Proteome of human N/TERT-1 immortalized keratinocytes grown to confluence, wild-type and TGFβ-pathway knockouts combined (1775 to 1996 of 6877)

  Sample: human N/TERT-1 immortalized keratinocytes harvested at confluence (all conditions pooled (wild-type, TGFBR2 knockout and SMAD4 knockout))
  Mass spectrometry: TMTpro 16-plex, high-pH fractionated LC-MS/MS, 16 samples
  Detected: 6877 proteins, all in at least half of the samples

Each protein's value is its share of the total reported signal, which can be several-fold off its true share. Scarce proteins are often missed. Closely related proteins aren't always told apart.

Propionyl-CoA carboxylase alpha chain, mitochondrial (PCCA): 95 ppm; DnaJ homolog subfamily C member 8 (DNAJC8): 95 ppm; Glutamyl-tRNA(Gln) amidotransferase subunit B, mitochondrial (GATB): 95 ppm; ATP-dependent RNA helicase SUPV3L1, mitochondrial (SUPV3L1): 95 ppm; Phosphatidylinositol 4-phosphate 3-kinase C2 domain-containing subunit alpha (PIK3C2A): 94 ppm; Syntaxin-18 (STX18): 94 ppm; THO complex subunit 5 (THOC5): 94 ppm; Glyoxylate reductase/hydroxypyruvate reductase (GRHPR): 94 ppm; DNA (cytosine-5)-methyltransferase 1 (DNMT1): 94 ppm; SPATS2-like protein (SPATS2L): 94 ppm; Large ribosomal subunit protein uL15m (MRPL15): 94 ppm; Torsin-1A (TOR1A): 94 ppm; Acyl-CoA 6-desaturase (FADS2): 94 ppm; Haloacid dehalogenase-like hydrolase domain-containing 5 (HDHD5): 94 ppm; Dehydrogenase/reductase SDR family member 7B (DHRS7B): 93 ppm; V-type proton ATPase subunit S1 (ATP6AP1): 93 ppm; PH-interacting protein (PHIP): 93 ppm; 2-oxoisovalerate dehydrogenase subunit alpha, mitochondrial (BCKDHA): 93 ppm; HLA class I histocompatibility antigen, alpha chain E (HLA-E): 93 ppm; Importin subunit alpha-3 (KPNA4): 93 ppm; cAMP-dependent protein kinase type I-alpha regulatory subunit (PRKAR1A): 93 ppm.
Exostosin-2 (EXT2): 93 ppm; Ras-related protein Rab-34 (RAB34): 93 ppm; Disintegrin and metalloproteinase domain-containing protein 15 (ADAM15): 93 ppm; DAZ-associated protein 1 (DAZAP1): 93 ppm; Caveolin-2 (CAV2): 93 ppm; Integrin alpha-5 (ITGA5): 93 ppm; Elongin-B (ELOB): 93 ppm; Serine protease HTRA1 (HTRA1): 93 ppm; Phenylalanine--tRNA ligase, mitochondrial (FARS2): 92 ppm; Actin-related protein 2/3 complex subunit 3 (ARPC3): 92 ppm; Protein MIX23 (MIX23): 92 ppm; Pre-mRNA-splicing factor 38B (PRPF38B): 92 ppm; Small ribosomal subunit protein eS21 (RPS21): 92 ppm; Proteasome activator complex subunit 1 (PSME1): 92 ppm; ATPase family AAA domain-containing protein 3B (ATAD3B): 92 ppm; Protein mono-ADP-ribosyltransferase PARP9 (PARP9): 92 ppm; Set1/Ash2 histone methyltransferase complex subunit ASH2 (ASH2L): 92 ppm; Tubulin beta chain (TUBB): 92 ppm; A-kinase anchor protein 8 (AKAP8): 92 ppm; Protein canopy homolog 3 (CNPY3): 92 ppm; Dimethyladenosine transferase (DIMT1): 92 ppm.
CCA tRNA nucleotidyltransferase 1, mitochondrial (TRNT1): 91 ppm; ATP synthase F(0) complex subunit a (MT-ATP6): 91 ppm; Replication factor C subunit 4 (RFC4): 91 ppm; Nucleolar protein 8 (NOL8): 91 ppm; Translation initiation factor IF-2, mitochondrial (MTIF2): 91 ppm; Complex I assembly factor TIMMDC1, mitochondrial (TIMMDC1): 91 ppm; Chromatin target of PRMT1 protein (CHTOP): 91 ppm; Exosome complex component RRP43 (EXOSC8): 91 ppm; Perilipin-3 (PLIN3): 91 ppm; Sodium-coupled neutral amino acid symporter 1 (SLC38A1): 91 ppm; Ubiquitin carboxyl-terminal hydrolase 14 (USP14): 91 ppm; Cleavage stimulation factor subunit 1 (CSTF1): 91 ppm; SWI/SNF-related matrix-associated actin-dependent regulator of chromatin subfamily B member 1 (SMARCB1): 91 ppm; EH domain-containing protein 1 (EHD1): 91 ppm; NADH dehydrogenase [ubiquinone] 1 beta subcomplex subunit 3 (NDUFB3): 90 ppm; ER membrane protein complex subunit 2 (EMC2): 90 ppm; Protein SDA1 homolog (SDAD1): 90 ppm; Polynucleotide 5'-hydroxyl-kinase NOL9 (NOL9): 90 ppm; Nuclear cap-binding protein subunit 2 (NCBP2): 90 ppm; Interferon-induced GTP-binding protein Mx1 (MX1): 90 ppm; 1-acyl-sn-glycerol-3-phosphate acyltransferase gamma (AGPAT3): 90 ppm.
Tetratricopeptide repeat protein 19, mitochondrial (TTC19): 90 ppm; Probable arginine--tRNA ligase, mitochondrial (RARS2): 90 ppm; Large ribosomal subunit protein bL21m (MRPL21): 90 ppm; Protein HTATIP2 (HTATIP2): 90 ppm; Unhealthy ribosome biogenesis protein 2 homolog (URB2): 90 ppm; Cytospin-B (SPECC1): 89 ppm; Phosphoglycerate mutase 1 (PGAM1): 89 ppm; NADH dehydrogenase [ubiquinone] iron-sulfur protein 5 (NDUFS5): 89 ppm; Ras-related C3 botulinum toxin substrate 1 (RAC1): 89 ppm; Actin-related protein 2/3 complex subunit 5-like protein (ARPC5L): 89 ppm; Discoidin, CUB and LCCL domain-containing protein 2 (DCBLD2): 89 ppm; Small COPII coat GTPase SAR1A (SAR1A): 89 ppm; Translation factor GUF1, mitochondrial (GUF1): 89 ppm; Endoplasmic reticulum-Golgi intermediate compartment protein 2 (ERGIC2): 89 ppm; Tumor protein 63 (TP63): 89 ppm; SH3 domain-binding protein 4 (SH3BP4): 89 ppm; Golgi-resident adenosine 3',5'-bisphosphate 3'-phosphatase (BPNT2): 89 ppm; Septin-11 (SEPTIN11): 89 ppm; 2-hydroxyacyl-CoA lyase 2 (ILVBL): 89 ppm; Lipid scramblase CLPTM1L (CLPTM1L): 89 ppm; Replication factor C subunit 1 (RFC1): 88 ppm.
Nucleoplasmin-3 (NPM3): 88 ppm; Dual oxidase 1 (DUOX1): 88 ppm; Heme A synthase COX15 (COX15): 88 ppm; Regulation of nuclear pre-mRNA domain-containing protein 1B (RPRD1B): 88 ppm; Coronin-1B (CORO1B): 88 ppm; Apolipoprotein L2 (APOL2): 88 ppm; General transcription factor 3C polypeptide 4 (GTF3C4): 88 ppm; Actin-binding LIM protein 1 (ABLIM1): 88 ppm; Epoxide hydrolase 1 (EPHX1): 88 ppm; Motile sperm domain-containing protein 2 (MOSPD2): 88 ppm; Cytospin-A (SPECC1L): 88 ppm; NADH dehydrogenase [ubiquinone] 1 alpha subcomplex subunit 5 (NDUFA5): 88 ppm; Eukaryotic translation initiation factor 5 (EIF5): 87 ppm; AP-1 complex subunit mu-1 (AP1M1): 87 ppm; Dedicator of cytokinesis protein 6 (DOCK6): 87 ppm; Serine/threonine-protein phosphatase 2A catalytic subunit alpha isoform (PPP2CA): 87 ppm; Etoposide-induced protein 2.4 homolog (EI24): 87 ppm; Large ribosomal subunit protein uL2m (MRPL2): 87 ppm; Secretory carrier-associated membrane protein 1 (SCAMP1): 87 ppm; Nuclear protein localization protein 4 homolog (NPLOC4): 87 ppm; Dolichyl-diphosphooligosaccharide--protein glycosyltransferase subunit DAD1 (DAD1): 87 ppm.
Proton-coupled zinc antiporter SLC30A1 (SLC30A1): 87 ppm; NADH dehydrogenase [ubiquinone] iron-sulfur protein 7, mitochondrial (NDUFS7): 87 ppm; Protein diaphanous homolog 1 (DIAPH1): 87 ppm; Protein EFR3 homolog A (EFR3A): 87 ppm; RRP15-like protein (RRP15): 87 ppm; Transcriptional repressor p66-beta (GATAD2B): 87 ppm; Lysosomal acid lipase/cholesteryl ester hydrolase (LIPA): 87 ppm; DNA-directed RNA polymerase II subunit RPB7 (POLR2G): 87 ppm; GRB10-interacting GYF protein 2 (GIGYF2): 87 ppm; Guanine nucleotide-binding protein G(I)/G(S)/G(O) subunit gamma-5 (GNG5): 87 ppm; Oligosaccharyltransferase complex subunit OSTC (OSTC): 87 ppm; Metaxin-1 (MTX1): 87 ppm; Epidermal growth factor receptor substrate 15 (EPS15): 87 ppm; Talin-2 (TLN2): 87 ppm; ATP-dependent DNA helicase Q1 (RECQL): 86 ppm; Rootletin (CROCC): 86 ppm; Proteasome activator complex subunit 3 (PSME3): 86 ppm; Peroxisomal biogenesis factor 3 (PEX3): 86 ppm; Eukaryotic translation initiation factor 2A (EIF2A): 86 ppm; Ubiquitin carboxyl-terminal hydrolase isozyme L5 (UCHL5): 86 ppm; Structural maintenance of chromosomes protein 5 (SMC5): 86 ppm.
Soluble lamin-associated protein of 75 kDa (FAM169A): 86 ppm; ESF1 homolog (ESF1): 86 ppm; Interleukin-1 receptor accessory protein (IL1RAP): 86 ppm; Epidermal growth factor receptor kinase substrate 8-like protein 2 (EPS8L2): 86 ppm; Chloride intracellular channel protein 1 (CLIC1): 86 ppm; Nuclear valosin-containing protein-like (NVL): 85 ppm; Hsc70-interacting protein (ST13): 85 ppm; Large ribosomal subunit protein mL46 (MRPL46): 85 ppm; Keratin, type II cytoskeletal 3 (KRT3): 85 ppm; Lysosomal Pro-X carboxypeptidase (PRCP): 85 ppm; [Pyruvate dehydrogenase [acetyl-transferring]]-phosphatase 1, mitochondrial (PDP1): 85 ppm; BRI3-binding protein (BRI3BP): 85 ppm; Alpha-1,3-mannosyl-glycoprotein 4-beta-N-acetylglucosaminyltransferase B (MGAT4B): 85 ppm; Centrin-2 (CETN2): 85 ppm; Exosome complex exonuclease RRP44 (DIS3): 85 ppm; Histone-lysine N-methyltransferase EHMT2 (EHMT2): 85 ppm; Methylmalonate-semialdehyde/malonate-semialdehyde dehydrogenase [acylating], mitochondrial (ALDH6A1): 85 ppm; Lysosomal acid phosphatase (ACP2): 84 ppm; Protein transport protein Sec24C (SEC24C): 84 ppm; Coronin-2A (CORO2A): 84 ppm; Mitochondrial import receptor subunit TOM20 homolog (TOMM20): 84 ppm.
YTH domain-containing protein 1 (YTHDC1): 84 ppm; Endothelial protein C receptor (PROCR): 84 ppm; Casein kinase I isoform epsilon (CSNK1E): 84 ppm; Vitamin K-dependent gamma-carboxylase (GGCX): 84 ppm; GTP-binding protein 10 (GTPBP10): 84 ppm; Intermembrane lipid transfer protein VPS13A (VPS13A): 84 ppm; NADH dehydrogenase [ubiquinone] 1 alpha subcomplex subunit 2 (NDUFA2): 84 ppm; Atlastin-2 (ATL2): 84 ppm; Protein FAM136A (FAM136A): 84 ppm; Huntingtin-interacting protein 1-related protein (HIP1R): 84 ppm; Ataxin-2-like protein (ATXN2L): 84 ppm; Rab GDP dissociation inhibitor beta (GDI2): 84 ppm; M-phase phosphoprotein 8 (MPHOSPH8): 84 ppm; Pleckstrin homology domain-containing family G member 3 (PLEKHG3): 84 ppm; Glutaredoxin-related protein 5, mitochondrial (GLRX5): 84 ppm; CCN family member 1 (CCN1): 84 ppm; ADP/ATP translocase 1 (SLC25A4): 84 ppm; DnaJ homolog subfamily A member 2 (DNAJA2): 84 ppm; Large ribosomal subunit protein uL24m (MRPL24): 84 ppm; PDZ and LIM domain protein 5 (PDLIM5): 84 ppm; Syndecan-1 (SDC1): 83 ppm.
Vesicle-associated membrane protein 2 (VAMP2): 83 ppm; Derlin-1 (DERL1): 83 ppm; Asparagine--tRNA ligase, cytoplasmic (NARS1): 83 ppm; Endoplasmic reticulum-Golgi intermediate compartment protein 3 (ERGIC3): 83 ppm; Putative divalent cation/proton antiporter TMEM165 (TMEM165): 83 ppm; Carnitine O-acetyltransferase (CRAT): 83 ppm; Nondiscriminating glutamyl-tRNA synthetase EARS2, mitochondrial (EARS2): 83 ppm; Cell surface glycoprotein MUC18 (MCAM): 83 ppm; U3 small nucleolar ribonucleoprotein protein IMP3 (IMP3): 83 ppm; Alpha-1,6-mannosyl-glycoprotein 2-beta-N-acetylglucosaminyltransferase (MGAT2): 83 ppm; Large ribosomal subunit protein uL22m (MRPL22): 83 ppm; Myosin light chain kinase, smooth muscle (MYLK): 83 ppm; E3 ubiquitin-protein ligase BRE1A (RNF20): 82 ppm; Gem-associated protein 5 (GEMIN5): 82 ppm; Protein PALS2 (PALS2): 82 ppm; Sodium bicarbonate cotransporter 3 (SLC4A7): 82 ppm; Syntaxin-6 (STX6): 82 ppm; S-phase kinase-associated protein 1 (SKP1): 82 ppm; Annexin A3 (ANXA3): 82 ppm; E3 ubiquitin-protein ligase synoviolin (SYVN1): 82 ppm; Glutathione S-transferase 3, mitochondrial (MGST3): 82 ppm.
Mediator of RNA polymerase II transcription subunit 14 (MED14): 82 ppm; Protein odr-4 homolog (ODR4): 82 ppm; CD81 antigen (CD81): 82 ppm; PHD finger protein 14 (PHF14): 82 ppm; Puromycin-sensitive aminopeptidase (NPEPPS): 82 ppm; Ubiquinol-cytochrome c reductase complex assembly factor 1 (UQCC1): 82 ppm; Large ribosomal subunit protein mL55 (MRPL55): 81 ppm; Large ribosomal subunit protein mL64 (GADD45GIP1): 81 ppm; E3 ubiquitin-protein ligase UHRF1 (UHRF1): 81 ppm; 5'-nucleotidase domain-containing protein 2 (NT5DC2): 81 ppm; EH domain-binding protein 1-like protein 1 (EHBP1L1): 81 ppm; Keratin, type II cytoskeletal 1 (KRT1): 81 ppm; Serine/threonine-protein kinase MRCK beta (CDC42BPB): 81 ppm; Proteasome subunit beta type-4 (PSMB4): 81 ppm; Cell surface hyaluronidase CEMIP2 (CEMIP2): 81 ppm; Pre-mRNA-splicing factor ATP-dependent RNA helicase DHX16 (DHX16): 81 ppm; ATP synthase F(1) complex subunit delta, mitochondrial (ATP5F1D): 81 ppm; DDRGK domain-containing protein 1 (DDRGK1): 81 ppm; Ribosome-releasing factor 2, mitochondrial (GFM2): 81 ppm; Ribosome biogenesis protein NSA2 homolog (NSA2): 81 ppm; Oxysterol-binding protein-related protein 3 (OSBPL3): 81 ppm.
DDB1- and CUL4-associated factor 1 (DCAF1): 81 ppm; DNA damage-binding protein 2 (DDB2): 81 ppm; Large ribosomal subunit protein eL43 (RPL37A): 80 ppm; Ragulator complex protein LAMTOR2 (LAMTOR2): 80 ppm; WD repeat-containing protein 5 (WDR5): 80 ppm; L-xylulose reductase (DCXR): 80 ppm; RNA-binding protein PNO1 (PNO1): 80 ppm; Ankyrin repeat and LEM domain-containing protein 2 (ANKLE2): 80 ppm; Golgi resident protein GCP60 (ACBD3): 80 ppm; Ribosomal RNA-processing protein 7 homolog A (RRP7A): 80 ppm; Ribosome-recycling factor, mitochondrial (MRRF): 80 ppm; NF-X1-type zinc finger protein NFXL1 (NFXL1): 80 ppm.